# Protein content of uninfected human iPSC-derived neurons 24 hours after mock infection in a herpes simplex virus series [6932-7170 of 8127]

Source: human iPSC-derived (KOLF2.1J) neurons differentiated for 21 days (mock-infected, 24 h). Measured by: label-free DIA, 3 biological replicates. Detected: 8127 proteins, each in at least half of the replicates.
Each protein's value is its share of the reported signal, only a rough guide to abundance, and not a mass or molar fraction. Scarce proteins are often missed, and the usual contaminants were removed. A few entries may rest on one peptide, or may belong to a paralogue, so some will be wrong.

Rank,Gene name,Protein,Abundance (ppm),Seen in
6932,ZDHHC20,Palmitoyltransferase ZDHHC20,3,3/3
6933,SLC19A1,Reduced folate transporter,3,3/3
6934,USP54,Ubiquitin carboxyl-terminal hydrolase 54,3,3/3
6935,PAXIP1,PAX-interacting protein 1,3,3/3
6936,SNRNP35,U11/U12 small nuclear ribonucleoprotein 35 kDa protein,3,3/3
6937,KRI1,Protein KRI1 homolog,3,3/3
6938,ARID4B/ARID4A,AT-rich interactive domain-containing protein 4B,3,3/3
6939,NGFR,Tumor necrosis factor receptor superfamily member 16,3,3/3
6940,KIAA1549L,UPF0606 protein KIAA1549L,3,3/3
6941,NTAQ1,Protein N-terminal glutamine amidohydrolase,3,3/3
6942,SETD1B,Histone-lysine N-methyltransferase SETD1B,3,3/3
6943,MED15,Mediator of RNA polymerase II transcription subunit 15,3,3/3
6944,RBCK1,RanBP-type and C3HC4-type zinc finger-containing protein 1,3,3/3
6945,POLE,DNA polymerase epsilon catalytic subunit A,3,3/3
6946,TMEM161A,Transmembrane protein 161A,3,3/3
6947,ABHD14A,Protein ABHD14A,3,3/3
6948,BRD7,Bromodomain-containing protein 7,3,3/3
6949,REXO4,RNA exonuclease 4,2.9,3/3
6950,ZNF574,Zinc finger protein 574,2.9,3/3
6951,FBXW5,F-box/WD repeat-containing protein 5,2.9,3/3
6952,TNIP1,TNFAIP3-interacting protein 1,2.9,2/3
6953,WRN,Bifunctional 3'-5' exonuclease/ATP-dependent helicase WRN,2.9,3/3
6954,WBP4,WW domain-binding protein 4,2.9,2/3
6955,DLGAP3,Disks large-associated protein 3,2.9,3/3
6956,VRK3,Serine/threonine-protein kinase VRK3,2.9,3/3
6957,RSBN1L,Lysine-specific demethylase RSBN1L,2.9,3/3
6958,MFAP3,Microfibril-associated glycoprotein 3,2.9,2/3
6959,FAM135A,Protein FAM135A,2.9,3/3
6960,MMGT1,ER membrane protein complex subunit 5,2.9,3/3
6961,SELENON,Selenoprotein N,2.9,2/3
6962,INO80,Chromatin-remodeling ATPase INO80,2.9,3/3
6963,DCHS1,Protocadherin-16,2.9,3/3
6964,BUB1,Mitotic checkpoint serine/threonine-protein kinase BUB1,2.9,3/3
6965,SLC35C2,Solute carrier family 35 member C2,2.9,2/3
6966,HAUS3,HAUS augmin-like complex subunit 3,2.9,3/3
6967,ZNF8,Zinc finger protein 8,2.9,3/3
6968,PLEKHB2,Pleckstrin homology domain-containing family B member 2,2.9,2/3
6969,BCLAF3,BCLAF1 and THRAP3 family member 3,2.9,3/3
6970,MVB12A,Multivesicular body subunit 12A,2.9,3/3
6971,SPIRE2,Protein spire homolog 2,2.9,3/3
6972,WRAP73,WD repeat-containing protein WRAP73,2.9,3/3
6973,SLC7A4,Cationic amino acid transporter 4,2.9,2/3
6974,DOCK5,Dedicator of cytokinesis protein 5,2.9,3/3
6975,CHAC2,Glutathione-specific gamma-glutamylcyclotransferase 2,2.9,3/3
6976,WDR74,WD repeat-containing protein 74,2.9,3/3
6977,NCOA6,Nuclear receptor coactivator 6,2.9,3/3
6978,CLSTN2,Calsyntenin-2,2.9,2/3
6979,POU6F2,"POU domain, class 6, transcription factor 2",2.9,2/3
6980,ANKH,Mineralization regulator ANKH,2.9,3/3
6981,ROR1,Inactive tyrosine-protein kinase transmembrane receptor ROR1,2.9,3/3
6982,PFKFB3,"6-phosphofructo-2-kinase/fructose-2,6-bisphosphatase 3",2.9,3/3
6983,CHST8,Carbohydrate sulfotransferase 8,2.9,3/3
6984,CLMN,Calmin,2.9,3/3
6985,KLHL7,Kelch-like protein 7,2.9,3/3
6986,STX4,Syntaxin-4,2.9,3/3
6987,NCAPD3,Condensin-2 complex subunit D3,2.9,3/3
6988,RTN2,Reticulon-2,2.9,3/3
6989,CCDC158,Coiled-coil domain-containing protein 158,2.8,2/3
6990,KCNA6,Potassium voltage-gated channel subfamily A member 6,2.8,2/3
6991,IKBKB,Inhibitor of nuclear factor kappa-B kinase subunit beta,2.8,3/3
6992,TULP4,Tubby-related protein 4,2.8,2/3
6993,ZBED1,E3 SUMO-protein ligase ZBED1,2.8,3/3
6994,ATRAID,All-trans retinoic acid-induced differentiation factor,2.8,2/3
6995,STOM,Stomatin,2.8,3/3
6996,VASH2,Tubulinyl-Tyr carboxypeptidase 2,2.8,3/3
6997,MAGEE1,Melanoma-associated antigen E1,2.8,3/3
6998,C3orf33,Protein C3orf33,2.8,3/3
6999,GNPTAB,N-acetylglucosamine-1-phosphotransferase subunits alpha/beta,2.8,2/3
7000,METTL18,Histidine protein methyltransferase 1 homolog,2.8,2/3
7001,ESRRG,Estrogen-related receptor gamma,2.8,3/3
7002,FAM193A,Protein FAM193A,2.8,3/3
7003,SSTR2,Somatostatin receptor type 2,2.8,2/3
7004,NARF,Nuclear prelamin A recognition factor,2.8,3/3
7005,PLEKHG3,Pleckstrin homology domain-containing family G member 3,2.8,3/3
7006,NCAPH,Condensin complex subunit 2,2.8,3/3
7007,DLGAP5,Disks large-associated protein 5,2.8,2/3
7008,CLASRP,CLK4-associating serine/arginine rich protein,2.8,3/3
7009,MCC,Colorectal mutant cancer protein,2.8,3/3
7010,CCNT1/CCNT2,Cyclin-T1,2.8,3/3
7011,NSMAF,Protein FAN,2.8,3/3
7012,ARL14EP,ARL14 effector protein,2.8,2/3
7013,FNIP1/FNIP2,Folliculin-interacting protein 1,2.8,2/3
7014,KATNA1,Katanin p60 ATPase-containing subunit A1,2.8,2/3
7015,SALL4,Sal-like protein 4,2.8,3/3
7016,ST3GAL5,"Lactosylceramide alpha-2,3-sialyltransferase",2.8,3/3
7017,RIOK2,Serine/threonine-protein kinase RIO2,2.8,2/3
7018,KCNQ3,Potassium voltage-gated channel subfamily KQT member 3,2.8,3/3
7019,MSL3/MSL3B,MSL complex subunit 3,2.8,3/3
7020,RTKN,Rhotekin,2.8,3/3
7021,MGAT5B,"Alpha-1,6-mannosylglycoprotein 6-beta-N-acetylglucosaminyltransferase B",2.8,3/3
7022,EPHA8,Ephrin type-A receptor 8,2.8,3/3
7023,BNIP3L,BCL2/adenovirus E1B 19 kDa protein-interacting protein 3-like,2.8,2/3
7024,GCC2,GRIP and coiled-coil domain-containing protein 2,2.8,3/3
7025,COX14,Cytochrome c oxidase assembly protein COX14,2.7,3/3
7026,UEVLD,Ubiquitin-conjugating enzyme E2 variant 3,2.7,3/3
7027,GPALPP1,GPALPP motifs-containing protein 1,2.7,2/3
7028,REPS2,RalBP1-associated Eps domain-containing protein 2,2.7,3/3
7029,GAS2L3,GAS2-like protein 3,2.7,3/3
7030,POLA2,DNA polymerase alpha subunit B,2.7,3/3
7031,TXNDC15,Thioredoxin domain-containing protein 15,2.7,3/3
7032,MRPL42,Large ribosomal subunit protein mL42,2.7,3/3
7033,NR2C2AP,Nuclear receptor 2C2-associated protein,2.7,3/3
7034,JUND,Transcription factor JunD,2.7,2/3
7035,TMEM135,Transmembrane protein 135,2.7,3/3
7036,TRPC4AP,Short transient receptor potential channel 4-associated protein,2.7,2/3
7037,DNAJC21,DnaJ homolog subfamily C member 21,2.7,2/3
7038,HSPBAP1,HSPB1-associated protein 1,2.7,2/3
7039,RIT1,GTP-binding protein Rit1,2.7,3/3
7040,PSME3IP1,PSME3-interacting protein,2.7,3/3
7041,DNAJC27,DnaJ homolog subfamily C member 27,2.7,3/3
7042,PCSK5,Proprotein convertase subtilisin/kexin type 5,2.7,3/3
7043,CD2AP,CD2-associated protein,2.7,2/3
7044,RNF126,E3 ubiquitin-protein ligase RNF126,2.7,2/3
7045,STAT6,Signal transducer and activator of transcription 6,2.7,3/3
7046,ADGRB1,Adhesion G protein-coupled receptor B1,2.7,3/3
7047,TNKS,Poly [ADP-ribose] polymerase tankyrase-1,2.7,3/3
7048,PPP1R11,E3 ubiquitin-protein ligase PPP1R11,2.7,3/3
7049,TOP3A,DNA topoisomerase 3-alpha,2.7,3/3
7050,L3MBTL2,Lethal(3)malignant brain tumor-like protein 2,2.7,2/3
7051,TIGD1,Tigger transposable element-derived protein 1,2.7,3/3
7052,DGCR8,Microprocessor complex subunit DGCR8,2.7,2/3
7053,N4BP2,NEDD4-binding protein 2,2.7,3/3
7054,MYO9B,Unconventional myosin-IXb,2.7,3/3
7055,IFT80,Intraflagellar transport protein 80 homolog,2.7,3/3
7056,TSTD2,Thiosulfate sulfurtransferase/rhodanese-like domain-containing protein 2,2.7,2/3
7057,SH3RF3,E3 ubiquitin-protein ligase SH3RF3,2.6,2/3
7058,GCC1,GRIP and coiled-coil domain-containing protein 1,2.6,3/3
7059,DCAF15,DDB1- and CUL4-associated factor 15,2.6,2/3
7060,ZHX1,Zinc fingers and homeoboxes protein 1,2.6,2/3
7061,IFT74,Intraflagellar transport protein 74 homolog,2.6,3/3
7062,MAOB,Amine oxidase [flavin-containing] B,2.6,2/3
7063,JAKMIP3,Janus kinase and microtubule-interacting protein 3,2.6,3/3
7064,NUS1,Dehydrodolichyl diphosphate synthase complex subunit NUS1,2.6,3/3
7065,PASK,PAS domain-containing serine/threonine-protein kinase,2.6,3/3
7066,STK11IP,Serine/threonine-protein kinase 11-interacting protein,2.6,3/3
7067,AKR1C3,Aldo-keto reductase family 1 member C3,2.6,2/3
7068,KLHL8,Kelch-like protein 8,2.6,2/3
7069,TAF4,Transcription initiation factor TFIID subunit 4,2.6,3/3
7070,CCNH,Cyclin-H,2.6,3/3
7071,ELOVL1,Very long chain fatty acid elongase 1,2.6,3/3
7072,KLHDC10,Kelch domain-containing protein 10,2.6,2/3
7073,JTB,Protein JTB,2.6,3/3
7074,PAPOLG,Poly(A) polymerase gamma,2.6,3/3
7075,ODF2,Outer dense fiber protein 2,2.6,2/3
7076,PPIC,Peptidyl-prolyl cis-trans isomerase C,2.6,3/3
7077,ITPR2,"Inositol 1,4,5-trisphosphate-gated calcium channel ITPR2",2.6,3/3
7078,NELL1,Protein kinase C-binding protein NELL1,2.6,2/3
7079,NR2C2,Nuclear receptor subfamily 2 group C member 2,2.6,3/3
7080,FOS,Protein c-Fos,2.6,2/3
7081,TTC17,Tetratricopeptide repeat protein 17,2.6,3/3
7082,DENND2B,DENN domain-containing protein 2B,2.6,3/3
7083,ZDHHC14,Palmitoyltransferase ZDHHC14,2.6,2/3
7084,ZDHHC9,Palmitoyltransferase ZDHHC9,2.6,3/3
7085,DNAJC28,DnaJ homolog subfamily C member 28,2.6,3/3
7086,CCDC120,Coiled-coil domain-containing protein 120,2.6,3/3
7087,KLHL5/KLHL1/KLHL4,Kelch-like protein 5,2.6,3/3
7088,HMGCR,3-hydroxy-3-methylglutaryl-coenzyme A reductase,2.6,2/3
7089,CERK,Ceramide kinase,2.6,3/3
7090,CACNA1H,Voltage-dependent T-type calcium channel subunit alpha-1H,2.6,2/3
7091,PPP1R12B,Protein phosphatase 1 regulatory subunit 12B,2.6,3/3
7092,TP53,Cellular tumor antigen p53,2.6,3/3
7093,ACSF2,"Medium-chain acyl-CoA ligase ACSF2, mitochondrial",2.6,3/3
7094,MTHFSD,Methenyltetrahydrofolate synthase domain-containing protein,2.6,3/3
7095,TAF1A,TATA box-binding protein-associated factor RNA polymerase I subunit A,2.6,3/3
7096,ESS2,Splicing factor ESS-2 homolog,2.5,3/3
7097,CACUL1,CDK2-associated and cullin domain-containing protein 1,2.5,3/3
7098,APBB3,Amyloid-beta A4 precursor protein-binding family B member 3,2.5,3/3
7099,CDK14,Cyclin-dependent kinase 14,2.5,3/3
7100,TMEM268,Transmembrane protein 268,2.5,3/3
7101,DNAJC14,DnaJ homolog subfamily C member 14,2.5,3/3
7102,TTF2,Transcription termination factor 2,2.5,3/3
7103,MBIP,MAP3K12-binding inhibitory protein 1,2.5,2/3
7104,PROSER1,Proline and serine-rich protein 1,2.5,3/3
7105,GEMIN2,Gem-associated protein 2,2.5,3/3
7106,SLITRK3,SLIT and NTRK-like protein 3,2.5,2/3
7107,ITGA1,Integrin alpha-1,2.5,3/3
7108,STAT5A,Signal transducer and activator of transcription 5A,2.5,3/3
7109,CDK11A,Cyclin-dependent kinase 11A,2.5,2/3
7110,KXD1,KxDL motif-containing protein 1,2.5,3/3
7111,KDM6A,Lysine-specific demethylase 6A,2.5,3/3
7112,FBLIM1,Filamin-binding LIM protein 1,2.5,3/3
7113,PJA2,E3 ubiquitin-protein ligase Praja-2,2.5,2/3
7114,MAVS,Mitochondrial antiviral-signaling protein,2.5,3/3
7115,TMEM168,Transmembrane protein 168,2.5,3/3
7116,ZNF143,Zinc finger protein 143,2.5,3/3
7117,FHIP2B,FHF complex subunit HOOK-interacting protein 2B,2.5,3/3
7118,BRD2,Bromodomain-containing protein 2,2.5,3/3
7119,TMEM47,Transmembrane protein 47,2.5,2/3
7120,SLC31A1,High affinity copper uptake protein 1,2.5,3/3
7121,TNRC6C,Trinucleotide repeat-containing gene 6C protein,2.5,3/3
7122,MMP2,72 kDa type IV collagenase,2.5,3/3
7123,APPBP2,Amyloid protein-binding protein 2,2.5,3/3
7124,TUT1,Speckle targeted PIP5K1A-regulated poly(A) polymerase,2.5,3/3
7125,DYNC2LI1,Cytoplasmic dynein 2 light intermediate chain 1,2.5,3/3
7126,PAWR,PRKC apoptosis WT1 regulator protein,2.5,2/3
7127,SDF4,45 kDa calcium-binding protein,2.5,3/3
7128,ADCY1,Adenylate cyclase type 1,2.5,3/3
7129,SLU7,Pre-mRNA-splicing factor SLU7,2.5,3/3
7130,CDK5RAP1,Mitochondrial tRNA methylthiotransferase CDK5RAP1,2.5,3/3
7131,S100A13,Protein S100-A13,2.5,2/3
7132,CCNT2,Cyclin-T2,2.5,3/3
7133,UBE3D,E3 ubiquitin-protein ligase E3D,2.5,3/3
7134,ERBIN,Erbin,2.5,2/3
7135,SEMA5B,Semaphorin-5B,2.5,3/3
7136,RGS7BP,Regulator of G-protein signaling 7-binding protein,2.5,3/3
7137,NELL2,Protein kinase C-binding protein NELL2,2.5,2/3
7138,ZNF250,Zinc finger protein 250,2.4,3/3
7139,VANGL1,Vang-like protein 1,2.4,3/3
7140,SVIP,Small VCP/p97-interacting protein,2.4,2/3
7141,KATNBL1,KATNB1-like protein 1,2.4,3/3
7142,LGALS1,Galectin-1,2.4,2/3
7143,CENPF,Centromere protein F,2.4,3/3
7144,SLC67A1,Solute carrier family 67 member A1,2.4,2/3
7145,SPTB,"Spectrin beta chain, erythrocytic",2.4,3/3
7146,KLHDC2,Kelch domain-containing protein 2,2.4,2/3
7147,CRLS1,Cardiolipin synthase (CMP-forming),2.4,3/3
7148,SLC6A15,Sodium-dependent neutral amino acid transporter B(0)AT2,2.4,2/3
7149,SRPX,Sushi repeat-containing protein SRPX,2.4,3/3
7150,COL4A5/COL4A1,Collagen alpha-5(IV) chain,2.4,3/3
7151,CYP46A1,Cholesterol 24-hydroxylase,2.4,3/3
7152,SMYD2,N-lysine methyltransferase SMYD2,2.4,3/3
7153,ARSD,Arylsulfatase D,2.4,3/3
7154,KCTD2,BTB/POZ domain-containing protein KCTD2,2.4,3/3
7155,ZCRB1,Zinc finger CCHC-type and RNA-binding motif-containing protein 1,2.4,3/3
7156,FARP2,"FERM, ARHGEF and pleckstrin domain-containing protein 2",2.4,3/3
7157,OBSL1,Obscurin-like protein 1,2.4,3/3
7158,SLC35A3,UDP-N-acetylglucosamine transporter,2.4,3/3
7159,CDK2AP1,Cyclin-dependent kinase 2-associated protein 1,2.4,3/3
7160,ZNF141/ZNF256/ZNF773/…,Zinc finger protein 141,2.4,3/3
7161,RUSC1,AP-4 complex accessory subunit RUSC1,2.4,2/3
7162,CDKN1C,Cyclin-dependent kinase inhibitor 1C,2.4,2/3
7163,MED26,Mediator of RNA polymerase II transcription subunit 26,2.4,3/3
7164,LARP1B,La-related protein 1B,2.4,3/3
7165,RBMX2,"RNA-binding motif protein, X-linked 2",2.4,3/3
7166,FSTL1,Follistatin-related protein 1,2.4,3/3
7167,SPINDOC,Spindlin interactor and repressor of chromatin-binding protein,2.4,2/3
7168,CIZ1,Cip1-interacting zinc finger protein,2.4,3/3
7169,SPC24,Kinetochore protein Spc24,2.4,3/3
7170,PUS3,tRNA pseudouridine(38/39) synthase,2.4,3/3